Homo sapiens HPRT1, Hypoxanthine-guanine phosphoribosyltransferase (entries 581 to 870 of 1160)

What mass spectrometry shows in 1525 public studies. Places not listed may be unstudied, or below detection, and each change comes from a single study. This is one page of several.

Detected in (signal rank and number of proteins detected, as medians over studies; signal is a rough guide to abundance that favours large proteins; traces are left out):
  SK-MEL-28 cells	rank 1500 of 7000 (2 studies, 1400 to 1700)
  cytotrophoblast progenitor cells	rank 1000 of 2900 (1 study)
  NB1 cells	rank 1700 of 8300 (2 studies, 480 to 2900)
  stem cell-derived cardiomyocyte aggregates	rank 1200 of 4000 (1 study)
  HPAC cells	rank 910 of 2400 (3 studies, 570 to 1700)
  appendix	rank 840 of 2000 (1 study)
  monocyte-derived dendritic cells	rank 860 of 2100 (1 study)
  MCF7 and T47D cells	rank 1600 of 7400 (1 study)
  cancer-associated fibroblasts	rank 1500 of 6700 (2 studies, 1000 to 2000)
  colon submucosa/wall	rank 1000 of 3000 (1 study)
  Ewing sarcoma cells	rank 1600 of 7300 (1 study)
  CD8+ T cells	rank 960 of 2600 (3 studies, 450 to 1100)
  iPSC-derived macrophages	rank 1300 of 4500 (4 studies, 690 to 4700)
  circulating osteoprogenitor cells	rank 1000 of 2900 (1 study)
  HFF-1 cells (Homo sapiens with Human betaherpesvirus 5)	rank 1300 of 5100 (1 study)
  myotubes	rank 1100 of 3500 (2 studies, 1000 to 1200)
  MAST109 cells	rank 1800 of 8700 (1 study)
  RT-112 cells	rank 960 of 2600 (2 studies, 780 to 1100)
  kidney tubular epithelial cells	rank 1800 of 9200 (1 study)
  dermal interstitial fluid	rank 680 of 1300 (1 study)
  giant cell tumor of bone cells	rank 1600 of 7000 (1 study)
  iPSC-derived cortical neurons	rank 1400 of 5500 (2 studies, 970 to 1800)
  SF188 cells	rank 1000 of 2800 (1 study)
  double-positive cells	rank 1400 of 5800 (1 study)
  neurons	rank 1400 of 5800 (1 study)
  ascending colon	rank 920 of 2300 (1 study)
  trigeminal ganglion	rank 920 of 2300 (1 study)
  pericytes (Homo sapiens with Human immunodeficiency virus 1 with Severe acute respiratory syndrome coronavirus 2)	rank 1600 of 6500 (1 study)
  breast	rank 990 of 2600 (5 studies, 610 to 1900)
  adipose-derived stem cells	rank 1100 of 3100 (1 study)
  fibroblasts (Homo sapiens with human cytomegalovirus)	rank 1600 of 6600 (1 study)
  retinal pigment epithelium	rank 1700 of 7100 (1 study)
  midbrain organoids	rank 1300 of 4400 (2 studies, 1200 to 1400)
  Huh7 cells	rank 1700 of 7300 (10 studies, middle half 1400 to 2400)
  melanoma	rank 1700 of 7300 (3 studies, 1200 to 2800)
  Hep3B2.1-7 cells	rank 1600 of 6600 (1 study)
  glomerulus	rank 1100 of 2900 (2 studies, 930 to 1200)
  HepG2 cells	rank 1500 of 6000 (20 studies, middle half 830 to 1900)
  lung	rank 1300 of 4000 (8 studies, middle half 980 to 1800)
  upper respiratory tract swabs (Homo sapiens with Severe acute respiratory syndrome coronavirus 2)	rank 690 of 1200 (1 study)
  type 2 skeletal muscle fibers	rank 870 of 1900 (1 study)
  HaCaT cells (Homo sapiens with Human alphaherpesvirus 1)	rank 1500 of 5800 (1 study)
  ovary	rank 1200 of 3600 (2 studies)
  pericytes (Homo sapiens with Severe acute respiratory syndrome coronavirus 2)	rank 1600 of 6500 (1 study)
  pancreatic duct-like organoids	rank 1400 of 5200 (2 studies, 1400 to 1500)
  brain organoids (Homo sapiens with Oropouche virus)	rank 1400 of 5200 (1 study)
  rectal cancer	rank 1300 of 4000 (1 study)
  aqueous humor	rank 780 of 1500 (2 studies, 560 to 1000)
  colon	rank 1300 of 4300 (6 studies, 740 to 1600)
  infrarenal aorta	rank 980 of 2300 (1 study)
  colon mucosa	rank 1200 of 3700 (4 studies, 990 to 1500)
  SU-DIPGXIII cells	rank 1000 of 2600 (1 study)
  breast tumor	rank 1200 of 3700 (8 studies, middle half 930 to 1600)
  NT2-D1 cells	rank 1400 of 4800 (1 study)
  iPSC-derived dopaminergic neurons	rank 1900 of 8800 (1 study)
  Tig120 fibroblasts	rank 1200 of 3500 (1 study)
  olfactory mucosa	rank 1200 of 3300 (1 study)
  adrenal gland	rank 1700 of 6300 (3 studies, 1500 to 1800)
  iPSC-derived astrocytes (Homo sapiens with JC polyomavirus)	rank 1800 of 7600 (1 study)
  tear fluid	rank 1100 of 3000 (5 studies, 420 to 1200)
  tumor-associated macrophages	rank 1400 of 4700 (2 studies, 880 to 2000)
  subcutaneous adipose tissue	rank 1200 of 3100 (4 studies, 760 to 1300)
  LGG275 astrocytoma cells	rank 1500 of 5300 (1 study)
  kidney cortex	rank 1400 of 4600 (2 studies, 1100 to 1800)
  placenta	rank 850 of 1600 (3 studies, 840 to 980)
  exocrine pancreas parenchyma	rank 1600 of 5900 (1 study)
  hTERT-BJ-5ta fibroblasts	rank 1000 of 2300 (1 study)
  cerebrospinal fluid	rank 690 of 1000 (6 studies, 510 to 960)
  MCF7-TR cells	rank 770 of 1300 (1 study)
  glomeruli	rank 1300 of 3800 (2 studies, 1100 to 1600)
  glioblastoma primary cells	rank 1200 of 3200 (1 study)
  mitral valve	rank 1200 of 3000 (1 study)
  pancreatic neuroendocrine neoplasm	rank 1800 of 7000 (1 study)
  fibroblastic foci	rank 1100 of 2700 (1 study)
  low-grade serous ovarian carcinoma cell lines	rank 1600 of 5500 (1 study)
  prostate tumor xenograft	rank 840 of 1500 (1 study)
  skin	rank 1200 of 2900 (11 studies, middle half 880 to 1400)
  SK-N-SH cells (Homo sapiens with West Nile virus)	rank 1200 of 3200 (1 study)
  SK-N-SH cells (Homo sapiens with Japanese encephalitis virus)	rank 1200 of 3200 (1 study)
  trophectoderm stem cells	rank 1200 of 3000 (1 study)
  H9 embryonic stem cells	rank 1500 of 4600 (1 study)
  colorectal adenoma	rank 1600 of 5200 (2 studies, 1500 to 1700)
  H460 cells	rank 1500 of 4800 (2 studies, 1500 to 1600)
  iPSC-derived astrocytes	rank 1800 of 6800 (4 studies, 1500 to 2100)
  DKFZ-BT40 cells	rank 1700 of 5600 (1 study)
  mesenchymal stem cells	rank 1800 of 6300 (3 studies, 1300 to 2000)
  lymph node	rank 1000 of 2000 (1 study)
  hepatocytes	rank 1400 of 3800 (6 studies, 910 to 2800)
  iPSC-derived endothelial cells	rank 1900 of 6700 (1 study)
  cardiac fibroblasts	rank 1300 of 3200 (2 studies, 1100 to 1500)
  thyroid	rank 990 of 1900 (1 study)
  bone marrow mesenchymal stem cells	rank 1400 of 4000 (3 studies, 640 to 2100)
  HLE-B3 cells	rank 1500 of 4600 (1 study)
  gingival fibroblasts (Homo sapiens with Human alphaherpesvirus 1)	rank 1600 of 5200 (1 study)
  SiHa cells	rank 860 of 1400 (1 study)
  SW1710 cells	rank 1100 of 2500 (1 study)
  bronchial epithelial cells (Homo sapiens with Severe acute respiratory syndrome-related coronavirus)	rank 1700 of 5400 (1 study)
  MEL202 R625G-DEG cells	rank 2100 of 7900 (1 study)
  naive pluripotent stem cells	rank 1500 of 4300 (1 study)
  BPH1 cells	rank 920 of 1600 (1 study)
  ovarian carcinoma	rank 1500 of 4400 (1 study)
  cardiac organoids	rank 1700 of 5200 (2 studies, 1500 to 1900)
  BT40 cells	rank 1600 of 4600 (1 study)
  osteoblasts	rank 2000 of 7100 (1 study)
  lung tumor	rank 1600 of 4700 (5 studies, 900 to 2200)
  myoblasts	rank 1200 of 2700 (2 studies, 1000 to 1400)
  bronchial epithelial cells (Homo sapiens with Severe acute respiratory syndrome coronavirus 2)	rank 1700 of 5400 (1 study)
  MRC-5 cells (Homo sapiens with Simian adenovirus Y25 with Severe acute respiratory syndrome coronavirus 2)	rank 1800 of 5900 (1 study)
  MRC-5 cells	rank 1600 of 4700 (2 studies, 1400 to 1800)
  SK-N-SH cells	rank 1400 of 3300 (1 study)
  esophagus	rank 1800 of 5800 (3 studies, 1500 to 1900)
  VL-17A cells	rank 1900 of 6100 (1 study)
  cortical neurons	rank 1100 of 2200 (1 study)
  bone marrow mesenchymal stromal cells	rank 1700 of 4800 (2 studies, 1500 to 1900)
  bone marrow stromal stem cells	rank 1500 of 3700 (1 study)
  gingival crevicular fluid (Homo sapiens with microbial community)	rank 1200 of 2500 (1 study)
  pancreatic tumor epithelium	rank 1400 of 3200 (1 study)
  left atrial appendage	rank 1100 of 2200 (1 study)
  skeletal muscle	rank 1300 of 2800 (8 studies, middle half 1200 to 1500)
  Huh7 cells (Homo sapiens with Severe acute respiratory syndrome coronavirus 2)	rank 1900 of 5900 (2 studies, 1300 to 2400)
  visceral adipose tissue	rank 1100 of 1900 (2 studies, 720 to 1400)
  aortic smooth muscle cells	rank 1800 of 5300 (1 study)
  MD55A3 cells	rank 2200 of 7700 (1 study)
  type 1 skeletal muscle fibers	rank 1100 of 1900 (1 study)
  LUHMES cells	rank 1700 of 4700 (2 studies, 1300 to 2100)
  lung microvascular endothelial cells	rank 1700 of 4600 (1 study)
  prostate	rank 1300 of 2500 (3 studies, 1200 to 1800)
  right ventricle myocardium	rank 1300 of 2600 (1 study)
  B cells	rank 1400 of 2900 (3 studies, 910 to 4600)
  VM-Cub-1 cells	rank 1200 of 2400 (1 study)
  myoblasts (Homo sapiens with Zika virus)	rank 1400 of 3300 (1 study)
  liver sinusoidal endothelial cells	rank 2100 of 6800 (1 study)
  pericytes	rank 2000 of 6500 (1 study)
  ocular surface	rank 1000 of 1600 (1 study)
  HSC-6 cells	rank 1400 of 3200 (1 study)
  nasal secretions	rank 950 of 1400 (1 study)
  meibomian gland carcinoma cells	rank 1600 of 3800 (1 study)
  NCM460 cells	rank 940 of 1300 (1 study)
  urothelial tumoroids	rank 1600 of 3800 (1 study)
  femoral artery	rank 1600 of 3600 (1 study)
  HSMM-C3 cells	rank 1700 of 4100 (1 study)
  DAOY cells	rank 2000 of 5900 (2 studies, 940 to 3100)
  craniopharyngioma	rank 1600 of 3600 (1 study)
  left ventricle myocardium	rank 1400 of 2700 (2 studies, 1200 to 1500)
  fibroblasts (Homo sapiens with Murine respirovirus)	rank 2200 of 7300 (1 study)
  alveolar type 2 epithelial cells	rank 1300 of 2600 (1 study)
  JJN-3 cells	rank 2400 of 8400 (1 study)
  RERF-LC-KJ cells	rank 1500 of 3300 (1 study)
  cortical plate	rank 1300 of 2600 (1 study)
  foreskin fibroblasts	rank 1400 of 3000 (3 studies, 1100 to 1900)
  heart	rank 1400 of 2800 (5 studies, 880 to 2200)
  RC-K8 cells	rank 2300 of 7800 (1 study)
  limbal epithelial stem cells	rank 1700 of 4100 (1 study)
  brown adipocytes	rank 1500 of 3100 (1 study)
  bronchial epithelial cells	rank 1800 of 4600 (2 studies, 1500 to 2100)
  iPSC-derived cardiomyocytes	rank 2100 of 6000 (7 studies, 1300 to 3000)
  honeycomb cyst airway	rank 1600 of 3500 (1 study)
  prostate tumor orthograft (Homo sapiens with Mus musculus)	rank 1500 of 3000 (1 study)
  UPMM2 cells	rank 1500 of 3000 (1 study)
  placental villi (Homo sapiens with Zika virus)	rank 1500 of 3200 (1 study)
  NCI-H929 cells	rank 2500 of 8500 (1 study)
  stem cell-derived islets	rank 1900 of 4700 (1 study)
  HFE145 cells	rank 1300 of 2400 (1 study)
  kidney organoids	rank 1700 of 3800 (2 studies, 1400 to 2000)
  coronary artery smooth muscle cells	rank 1700 of 3600 (2 studies, 1600 to 1700)
  breast cell lines	rank 1400 of 2300 (1 study)
  pancreatic stroma	rank 2000 of 5300 (1 study)
  pancreatic tumor stroma	rank 1200 of 1900 (1 study)
  nasal mucosa	rank 1800 of 4000 (1 study)
  HepaRG cells	rank 1300 of 2200 (3 studies, 1100 to 1500)
  intestine	rank 1300 of 2200 (1 study)
  UPMM3 cells	rank 1600 of 3200 (1 study)
  skeletal muscle fibers	rank 1500 of 2800 (2 studies, 960 to 2100)
  nasal epithelium ALI culture	rank 1900 of 4300 (1 study)
  lentoid bodies	rank 2700 of 8700 (1 study)
  epithelium overlying fibroblastic foci	rank 1400 of 2500 (1 study)
  astrocytes	rank 1800 of 4000 (3 studies, 860 to 3600)
  LNCaP cells	rank 2300 of 6000 (5 studies, 1900 to 2700)
  nasal epithelium ALI culture (Homo sapiens with Severe acute respiratory syndrome coronavirus 2)	rank 1900 of 4300 (1 study)
  tumor	rank 2300 of 6200 (1 study)
  RMG-1 cells	rank 1500 of 2500 (1 study)
  92-1 cells	rank 1600 of 2900 (1 study)
  Huh-7 Lunet cells	rank 1600 of 2700 (1 study)
  differentiated neural progenitor cells	rank 2300 of 5900 (1 study)
  small airway	rank 1500 of 2600 (1 study)
  neural stem cell spheroids	rank 1600 of 2600 (1 study)
  OMM2.3 cells	rank 1700 of 3300 (1 study)
  HFFF-TERT fibroblasts (Homo sapiens with Human betaherpesvirus 5)	rank 2600 of 7000 (2 studies, 2500 to 2600)
  CHLA-266 cells	rank 1600 of 2700 (1 study)
  iPSC-derived cardiac cells	rank 2500 of 6800 (1 study)
  placental villi	rank 1800 of 3200 (1 study)
  pluripotent stem cell-derived neurons	rank 2000 of 4100 (1 study)
  melanoma tumor	rank 1600 of 2700 (1 study)
  bile duct	rank 2100 of 4600 (1 study)
  ventricular zone	rank 1600 of 2600 (1 study)
  BJ fibroblasts	rank 1600 of 2500 (1 study)
  hepatocyte spheroids	rank 1900 of 3400 (2 studies, 1600 to 2200)
  TIG-3 cells	rank 2600 of 6700 (1 study)
  K029A cells	rank 2600 of 6600 (1 study)
  right atrial appendage	rank 2000 of 3900 (1 study)
  SU.86.86 cells	rank 2900 of 7900 (1 study)
  metastatic pancreatic ductal adenocarcinoma tumor	rank 2700 of 7000 (1 study)
  skeletal muscle myotubes	rank 1900 of 3400 (2 studies)
  SCaBER cells	rank 2400 of 5400 (1 study)
  HK-2 cells	rank 2200 of 4600 (2 studies, 1300 to 3100)
  esophageal epithelium	rank 1600 of 2500 (1 study)
  ACH-3P cells	rank 1700 of 2600 (1 study)
  ERα-CALUX cells	rank 2300 of 4700 (1 study)
  embryoid bodies	rank 2800 of 7200 (1 study)
  frontal lobe	rank 1800 of 3000 (1 study)
  H226 cells	rank 1900 of 3100 (1 study)
  451Lu cells	rank 2100 of 4000 (1 study)
  SCC-25 cells	rank 2000 of 3300 (1 study)
  PEO1 cells	rank 2700 of 6300 (1 study)
  RH36 cells	rank 2300 of 4300 (1 study)
  CuFi-5 cells	rank 2100 of 3700 (1 study)
  pancreatic ductal adenocarcinoma xenograft (Homo sapiens with Mus musculus)	rank 1800 of 2800 (1 study)
  SK-BR-3 cells	rank 2600 of 5700 (2 studies, 2200 to 3000)
  myocardium	rank 1900 of 2800 (1 study)
  SCC13 cells	rank 2300 of 4400 (1 study)
  Hs 578T cells	rank 2600 of 5600 (2 studies, 1400 to 3900)
  soleus muscle	rank 2400 of 4700 (2 studies, 1700 to 3200)
  cardiac microtissue	rank 2100 of 3300 (1 study)
  brainstem organoids	rank 2000 of 3000 (1 study)
  amniotic fluid cells	rank 1900 of 2700 (1 study)
  3D bone model	rank 2100 of 3300 (1 study)
  intracellular in epithelial cells (Pseudomonas aeruginosa with Homo sapiens)	rank 2400 of 4200 (1 study)
  hepatic progenitor cells	rank 2100 of 3400 (1 study)
  OV231 cells	rank 3100 of 7200 (1 study)
  HFFF2 cells (Homo sapiens with Human betaherpesvirus 5)	rank 3100 of 6800 (1 study)
  hESC-derived organoids	rank 3200 of 7200 (1 study)
  adipocytes	rank 2300 of 3700 (2 studies, 1500 to 3100)
  HFFF2 cells	rank 3100 of 6700 (1 study)
  differentiated neurons	rank 2100 of 3200 (1 study)
  iPSC-derived neuronal cells	rank 3400 of 7600 (1 study)
  hepatocyte-like cells	rank 2200 of 3300 (1 study)
  mammary xenograft tumor (Homo sapiens with Mus musculus)	rank 3700 of 8100 (1 study)
  kidney tubules	rank 2900 of 5000 (1 study)
  HFF cells infected with parasites (Toxoplasma gondii with Homo sapiens)	rank 2600 of 4000 (1 study)
  proximal tubular epithelial cells	rank 3400 of 6400 (1 study)
  fibroblasts (Homo sapiens with Human betaherpesvirus 5)	rank 3500 of 6900 (1 study)
  cultured adipocytes	rank 3300 of 6000 (1 study)
  Huh7 cells (Homo sapiens with MERS coronavirus)	rank 3500 of 6900 (1 study)
  D283 Med cells	rank 4200 of 9600 (1 study)
  astrocytes (Homo sapiens with Severe acute respiratory syndrome coronavirus 2)	rank 3200 of 5600 (1 study)
  hepatic stellate cells	rank 3600 of 6400 (1 study)
  astrocytes (Homo sapiens with Human immunodeficiency virus 1 with Severe acute respiratory syndrome coronavirus 2)	rank 3400 of 5600 (1 study)
  iPSC-derived neural cells	rank 4200 of 8300 (1 study)
  Huh7 cells (Homo sapiens with SARS coronavirus)	rank 3900 of 6500 (1 study)
  valve interstitial cells	rank 4700 of 7600 (1 study)
  N/TERT-1 keratinocytes	rank 4500 of 6900 (1 study)

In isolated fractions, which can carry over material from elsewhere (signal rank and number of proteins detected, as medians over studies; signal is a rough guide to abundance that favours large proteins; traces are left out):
  hippocampus, lysis buffer extract	rank 60 of 4300 (1 study)
  PC-3 cells, extracellular vesicles	rank 97 of 3600 (1 study)
  SW480 cells, culture medium	rank 160 of 3700 (2 studies)
  hippocampus, RIPA buffer extract	rank 170 of 4200 (1 study)
  HEK293 cells, soluble fraction	rank 180 of 4300 (1 study)
  IMR-90 cells, soluble fraction	rank 240 of 7100 (1 study)
  HEK293F cells, cytoplasm	rank 230 of 5700 (1 study)
  HEK293F cells, cytosol	rank 180 of 2900 (1 study)
  MCF-7 cells, culture medium	rank 87 of 580 (1 study)
  HEK293 cells, cytosol	rank 180 of 2200 (2 studies, 150 to 210)
  brain, extracellular vesicles	rank 190 of 2400 (2 studies, 160 to 230)
  MHCC97L cells, culture medium	rank 130 of 1100 (1 study)
  MIA PaCa-2 cells, soluble fraction	rank 180 of 2000 (1 study)
  RKO cells, culture medium	rank 200 of 2200 (1 study)
  LS1034 cells, culture medium	rank 320 of 5700 (1 study)
  Brodmann area 39 cortex, sarkosyl-insoluble fraction	rank 150 of 1200 (1 study)
  blood, depleted of abundant proteins	rank 140 of 1100 (1 study)
  HEK293 cells, culture medium	rank 230 of 2500 (1 study)
  frontal cortex, aggregate-depleted supernatant	rank 180 of 1500 (1 study)
  iPSC-derived astrocytes, culture medium	rank 260 of 3100 (1 study)
  THP-1 cells, culture medium	rank 210 of 2000 (1 study)
  MDA-MB-231 cells, cytosol	rank 310 of 4200 (1 study)
  retina, lysis buffer extract	rank 320 of 4400 (1 study)
  prostate cancer cells, culture medium	rank 300 of 3600 (2 studies, 100 to 490)
  brain microvascular endothelial cells, culture medium	rank 200 of 1700 (1 study)
  angular gyrus, Sarkosyl-soluble fraction	rank 320 of 4000 (1 study)
  glioblastoma cells, culture medium	rank 240 of 2300 (2 studies, 190 to 300)
  frontal cortex, sarkosyl-insoluble fraction	rank 140 of 720 (1 study)
  white matter, extracellular vesicles	rank 320 of 3500 (1 study)
  IMR-90 cells, insoluble fraction	rank 460 of 7300 (1 study)
  apoptotic bodies, extracellular vesicles	rank 280 of 2200 (1 study)
  neutrophils, cytosol	rank 230 of 1500 (1 study)
  U937 cells, culture medium	rank 280 of 2100 (1 study)
  MIA PaCa-2 cells, culture medium	rank 320 of 2600 (2 studies, 280 to 370)
  COLO 205 cells, culture medium	rank 300 of 2200 (1 study)
  blood serum, depleted of abundant proteins	rank 240 of 1200 (1 study)
  HCT116 cells, culture medium	rank 330 of 2400 (2 studies, 260 to 410)
  fibroblasts, culture medium	rank 300 of 1700 (1 study)
  pancreatic ductal adenocarcinoma cells, secretome	rank 400 of 3100 (1 study)